Title: Protein virilizer homolog (Virma), Mus musculus

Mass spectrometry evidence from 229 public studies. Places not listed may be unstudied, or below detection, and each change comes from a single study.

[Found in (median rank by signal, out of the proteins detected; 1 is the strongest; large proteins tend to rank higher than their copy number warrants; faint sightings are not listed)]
- embryo head [#600 of 7400 (1 study)]
- Th17 cells [#850 of 6000 (1 study)]
- lymph node T cells [#1100 of 7000 (1 study)]
- B cells [#1400 of 6800 (2 studies, 710 to 2100)]
- ML-1 cells [#1500 of 7000 (1 study)]
- visceral adipose tissue [#1600 of 8700 (1 study)]
- subcutaneous adipose tissue [#1600 of 8700 (1 study)]
- cortical neurons (Mus musculus with West Nile virus) [#1500 of 4800 (1 study)]
- activated B cells [#1900 of 7800 (2 studies, 1800 to 1900)]
- spleen B cells [#1700 of 5900 (2 studies, 1600 to 1900)]
- LLC cells [#1700 of 5500 (1 study)]
- cortical GFP-negative cells [#1400 of 3900 (2 studies, 690 to 2100)]
- B16-F10 cells [#2000 of 7400 (1 study)]
- colon epithelium (Mus musculus with Citrobacter rodentium) [#1900 of 6300 (1 study)]
- MH22a cells [#1900 of 6300 (1 study)]
- T cells [#1800 of 6100 (3 studies, 1500 to 3100)]
- blood progenitor cells [#2200 of 8300 (1 study)]
- CD4+ T cells [#2100 of 7100 (6 studies, 1700 to 3900)]
- activated CD4+ T cells [#1700 of 4600 (2 studies, 1600 to 1900)]
- spermatogonia [#2200 of 7300 (1 study)]
- MutuDC cells [#2100 of 6400 (1 study)]
- spermatocytes [#2200 of 7000 (1 study)]
- bone marrow pro/pre-B cells [#1700 of 4200 (1 study)]
- naive CD4+ T cells [#1700 of 4200 (2 studies, 890 to 2600)]
- round spermatids [#2100 of 6100 (2 studies, 1700 to 2500)]
- colon epithelial cells [#2400 of 7300 (2 studies, 1600 to 3100)]
- somites [#2400 of 7500 (1 study)]
- neocortex [#2000 of 5100 (1 study)]
- spinal cord macrophages [#2600 of 8400 (1 study)]
- iKras PDAC cells [#2100 of 5100 (1 study)]
- anterior presomitic mesoderm [#2600 of 7500 (1 study)]
- Th2 cells [#2600 of 7200 (2 studies, 2300 to 2900)]
- pluripotent stem cells [#2500 of 7000 (1 study)]
- N9 microglia [#2400 of 6300 (1 study)]
- posterior presomitic mesoderm [#2700 of 7400 (1 study)]
- MIN6 cells [#2900 of 8300 (1 study)]
- bone marrow-derived macrophages [#2700 of 7000 (2 studies, 2600 to 2700)]
- B16 cells [#2400 of 5600 (1 study)]
- embryo [#2500 of 5700 (1 study)]
- AML cells [#2400 of 5600 (1 study)]
- E0771 cells [#2500 of 6000 (1 study)]
- preMegE bone marrow progenitors [#2100 of 4200 (1 study)]
- CD8+ T cells [#2700 of 6800 (9 studies, middle half 1900 to 3400)]
- Ba/F3 cells [#2400 of 5300 (2 studies, 2100 to 2800)]
- circle of Willis [#2100 of 4000 (1 study)]
- natural killer cells [#2300 of 4600 (1 study)]
- immortalized macrophages [#2400 of 4900 (1 study)]
- NSC-34 cells [#2800 of 6300 (1 study)]
- IMG microglial cells [#3100 of 7700 (2 studies, 1900 to 4200)]
- lung adenocarcinoma cells [#2600 of 5500 (1 study)]
- head [#2700 of 5800 (1 study)]
- preCFU-E bone marrow progenitors [#2400 of 4400 (1 study)]
- cytotoxic T cells [#2900 of 6600 (5 studies, 2400 to 3500)]
- testis [#3000 of 7200 (3 studies, 2900 to 3300)]
- bone marrow inflammatory monocytes [#2900 of 6700 (1 study)]
- activated splenocytes [#2600 of 5000 (1 study)]
- cortical cultures [#2400 of 4200 (1 study)]
- lung neutrophils [#2400 of 4200 (1 study)]
- hepatoma cells [#3500 of 8600 (1 study)]
- embryonic stem cells [#2700 of 5200 (17 studies, middle half 1800 to 2900)]
- spinal cord stem cell cultures [#2600 of 4900 (1 study)]
- Hepa 1-6 cells [#3300 of 7800 (1 study)]
- cortical astrocytes [#3000 of 6500 (1 study)]
- marginal zone B cells [#2600 of 4900 (1 study)]
- blood basophils [#2300 of 3700 (1 study)]
- splenic marginal zone B cells [#2600 of 4900 (1 study)]
- fibroblasts [#3000 of 6400 (2 studies, 2100 to 4000)]
- bEnd.3 cells [#2800 of 5600 (1 study)]
- spleen [#3500 of 8100 (7 studies, 2600 to 4800)]
- preosteoclasts [#2900 of 5600 (1 study)]
- T-cell blasts [#2500 of 4100 (1 study)]
- mIMCD3 cells [#2900 of 5400 (1 study)]
- glomeruli [#3900 of 9700 (1 study)]
- cortical cultures (Mus musculus with Human alphaherpesvirus 1) [#2500 of 4100 (1 study)]
- skeletal muscle [#3100 of 6200 (2 studies, 760 to 5500)]
- neural retina [#3200 of 6200 (2 studies, 2900 to 3500)]
- induced regulatory T cells [#2500 of 3800 (1 study)]
- C2C12 myotubes [#3000 of 5300 (2 studies, 1100 to 4800)]
- ovary [#3400 of 6900 (2 studies, 1600 to 5200)]
- gastruloids [#2900 of 5000 (1 study)]
- embryonic fibroblasts [#3300 of 6600 (12 studies, middle half 2700 to 4000)]
- primary myoblasts [#2700 of 4100 (1 study)]
- Neuro-2a cells [#3600 of 7200 (2 studies, 3300 to 3900)]
- lung tumor [#2800 of 4400 (1 study)]
- microglia [#3500 of 7000 (5 studies, 2200 to 4600)]
- naive CD8+ T cells [#2900 of 4700 (2 studies, 2500 to 3300)]
- bone marrow monocytes [#2700 of 4100 (1 study)]
- C2C12 cells [#3400 of 6100 (2 studies, 2100 to 4600)]
- LM3 cells [#3300 of 5800 (1 study)]
- hepatocytes [#3700 of 7100 (2 studies, 3200 to 4100)]
- ileum [#3400 of 6100 (1 study)]
- small intestine [#3100 of 5200 (1 study)]
- liver endothelial cells [#2800 of 4100 (1 study)]
- NIH-3T3 cells [#3600 of 6800 (2 studies, 3300 to 3900)]
- bone marrow neutrophils [#2900 of 4200 (1 study)]
- retinal progenitor cells [#3100 of 4700 (1 study)]
- pancreatic islets [#4200 of 8500 (2 studies, 3500 to 4800)]
- tenocytes [#3600 of 6200 (1 study)]
- proximal colon [#3500 of 5900 (1 study)]
- BV-2 cells [#3600 of 6200 (3 studies, 2800 to 5400)]
- J774A.1 cells [#3500 of 5900 (1 study)]
- thymus [#4100 of 7900 (2 studies, 3700 to 4500)]
- immortalized bone marrow-derived macrophages [#3500 of 5700 (2 studies, 2800 to 4200)]
- distal colon [#3600 of 6000 (1 study)]
- RAW264.7 cells [#3400 of 5100 (4 studies, 230 to 4100)]
- cardiac outflow tract [#3700 of 6200 (1 study)]
- astrocytes [#3900 of 6800 (2 studies, 3800 to 4000)]
- liver [#4100 of 7300 (7 studies, 2200 to 5000)]
- pancreas [#4300 of 7900 (1 study)]
- striatum [#4500 of 8800 (1 study)]
- mini-oocytes [#3800 of 6000 (1 study)]
- liver sinusoidal endothelial cells [#3900 of 6500 (1 study)]
- retina [#3800 of 6100 (3 studies, 2500 to 4200)]
- bone marrow [#4300 of 7600 (2 studies, 3500 to 5000)]
- lung [#4300 of 7700 (6 studies, 3300 to 5500)]
- thoracic aorta [#4400 of 7900 (1 study)]
- podocytes [#4300 of 7400 (1 study)]
- pelvis [#3900 of 6100 (1 study)]
- splenic red pulp macrophages [#4100 of 6400 (1 study)]
- pancreatic epithelial cells [#3700 of 5400 (1 study)]
- lung fibroblasts [#4300 of 7100 (1 study)]
- mast cells [#4100 of 6600 (1 study)]
- blood myeloid cells [#4000 of 6000 (1 study)]
- forearm bone [#4100 of 6400 (1 study)]
- cortical neurons [#3900 of 5800 (4 studies, 1500 to 4200)]
- CGR8 cells [#4000 of 6000 (1 study)]
- kidney [#4600 of 7800 (4 studies, 3700 to 5000)]
- kidney glomerulus [#4900 of 8800 (1 study)]
- forebrain [#4500 of 7600 (1 study)]
- intestinal epithelial cells [#4500 of 7300 (1 study)]
- hippocampus [#4900 of 8400 (1 study)]
- colon [#5400 of 9400 (2 studies, 5200 to 5500)]
- femur [#4400 of 6200 (1 study)]
- primary neurons [#5300 of 9200 (1 study)]
- muscle stem cells [#4600 of 6900 (1 study)]
- hippocampal neurons [#5100 of 8000 (1 study)]
- stomach [#5000 of 7700 (2 studies, 4700 to 5300)]
- gonadal white adipocytes [#5000 of 7600 (1 study)]
- large intestine [#4900 of 7300 (1 study)]
- brain [#5700 of 9400 (3 studies, 3300 to 6100)]
- cerebral cortex [#5600 of 8600 (1 study)]

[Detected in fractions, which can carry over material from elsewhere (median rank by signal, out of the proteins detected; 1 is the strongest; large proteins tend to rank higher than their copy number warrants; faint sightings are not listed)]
- embryonic fibroblasts, chromatin gradient fraction 3 [#300 of 990 (1 study)]
- embryonic stem cells, nuclear extract [#550 of 3200 (2 studies, 470 to 620)]
- embryonic stem cells, chromatin [#740 of 3900 (4 studies, 660 to 850)]
- pluripotent stem cells, chromatin [#980 of 5600 (1 study)]
- early differentiated embryonic stem cells, chromatin [#850 of 4200 (1 study)]
- embryonic stem cells, nucleus [#1100 of 5400 (2 studies, 450 to 1700)]
- brain, nucleus [#830 of 3100 (1 study)]
- J774 macrophages, light membranes [#900 of 3100 (1 study)]
- epiblast stem cells, chromatin [#1100 of 4000 (1 study)]
- pancreas, soluble fraction [#1200 of 4000 (1 study)]

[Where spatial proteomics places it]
- nucleus, non-chromatin [E14TG2a cells]

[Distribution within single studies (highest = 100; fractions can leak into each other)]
- blastocyst 100, MII oocytes 67, late 1-cell embryo 51, morula 42, down to late 2-cell embryo 11
- microglia 100, BV-2 cells 27, cultured microglia 19
- fractions of neural stem cells: nucleus 100, whole 18, cytosol 13

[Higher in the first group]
- 8-cell embryo vs 4-cell embryo — mouse oocytes and preimplantation embryos — 1.9-fold (n=3)
- Myc knockout vs control — splenic follicular B cells from mice, sorted and activated in culture with anti-IgM and IL-4 for 24 h — 2-fold (n=3)
- wild-type C. rodentium-attached cells (6 dpi) vs uninfected — EpCAM+ colonic epithelial cells sorted from distal colon of C57BL/6 mice — 1.6-fold (n=3)
- CRM12 C. rodentium-attached cells (6 dpi) vs uninfected — EpCAM+ colonic epithelial cells sorted from distal colon of C57BL/6 mice — 1.6-fold (n=3)
- 4F mini-oocytes (day 21) vs in vivo fully grown oocytes — oocyte-like cells (mini-oocytes) induced in culture from mouse embryonic stem cells vs fully grown oocytes collected from ovaries of mice — 1.6-fold (n=3)
- siRNA knockdown vs negative control siRNA — cultured NG2-positive pericytes from mouse skin — 1.8-fold (n=3)
- spared nerve injury vs sham surgery, 14 days after — sciatic nerve of 4-week-old male mice — 1.7-fold (n=6)

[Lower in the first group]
- activated vs naive — primary B cells from mouse lymph nodes — 1.5-fold (n=3)
- Compound 27 Elovl1 inhibitor (7 days) vs vehicle — membrane fraction of bone marrow cells from INR leukemic mice co-cultured with bone marrow endothelial cells — 1.8-fold (n=3)
- 4 weeks vs 1 week of age — brain of C57BL/6J mice — 2.2-fold (n=9)
- 50 nM rapamycin (40 h) vs DMSO in Ctu1 knockout cells — mouse EPP2 pancreatic cancer cells with doxycycline-induced Cas9 — 1.6-fold (n=5)
- day 4 neutrophils vs day 0 progenitors, control cells — neutrophils differentiated from mouse Hoxb8 cells for 4 days vs mouse Hoxb8 cell-derived progenitors, before differentiation — 1.9-fold (n=3)
- 4 weeks vs 1 week of age — kidney of C57BL/6J mice — 1.8-fold (n=10)
- ethanol vs untreated, in Bbs4 knockout cells — mouse kidney medullary (KM) cells — quantified only in Bbs4 KO untreated (n=3)
- late 2-cell embryo vs late 1-cell embryo — mouse oocytes and preimplantation embryos — 4.5-fold (n=3)
- cold (5 °C) vs thermoneutral (30 °C), 3 weeks — subcutaneous white adipose tissue of male C57BL/6J mice — 1.5-fold (n=5)

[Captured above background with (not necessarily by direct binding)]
- anti-RBM5 mouse antibody pull-down vs no-antibody control, wild type — brain tissue of wild-type and R6/2 Huntington's disease model mice, co-immunoprecipitation — quantified only in WT RBM5 mouse Ab (n=4)
- anti-RBM5 mouse antibody pull-down vs no-antibody control, R6/2 model — brain tissue of wild-type and R6/2 Huntington's disease model mice, co-immunoprecipitation — quantified only in HD RBM5 mouse Ab (n=4)
- Mta3-FLAG pull-down vs untagged control pull-down — anti-FLAG pull-downs from nuclear extracts of mouse E14 embryonic stem cells — quantified only in Mta3 bait (n=3, technical repeats)
- emGFP-RBM15 pull-down (doxycycline-induced) vs uninduced control pull-down — anti-GFP pull-downs from nuclear extracts of mouse embryonic stem cells carrying inducible emGFP-RBM15 — 4100-fold (n=2)
- altSFPQ pull-down vs empty vector — co-immunoprecipitations from mouse N2A cells expressing HA-tagged human SFPQ variants or empty vector — 2-fold (n=4)

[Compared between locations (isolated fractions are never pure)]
- GFP-positive interneurons vs GFP-negative cells, both sham — Mus musculus — 2-fold lower (n=6)
- nucleus vs whole cell input — mouse neural stem cells — 5.6-fold higher (n=4)
- nucleus vs cytosol — mouse neural stem cells — 7.8-fold higher (n=4)
- CD8+ vs CD4+ T-cell blast lysate — Mus musculus T-cell blasts — 2.9-fold higher (n=3)

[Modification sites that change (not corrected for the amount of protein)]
- S138 phosphorylation (A2AIV2): 32 °C vs 37 °C, both in 350 mOsm/l medium — quiescent primary lung fibroblasts from mice, grown to confluence in culture — 1.3-fold higher (n=2)
- S1578 phosphorylation (A2AIV2): chronic insulin vs untreated, both insulin-stimulated — mouse 3T3-L1 adipocytes differentiated in culture — 1.5-fold lower (n=4)
- S1578 phosphorylation (A2AIV2): 24 h of epiblast-like cell induction vs untreated — mouse embryonic stem cells (E14TG2a) differentiated towards epiblast-like cells — 19-fold lower (n=4)
- S222 phosphorylation (A2AIV2): Ybx1 shRNA knockdown vs non-targeting shRNA — mouse Ba/F3 pro-B cells expressing JAK2 V617F — 1.5-fold lower (n=4)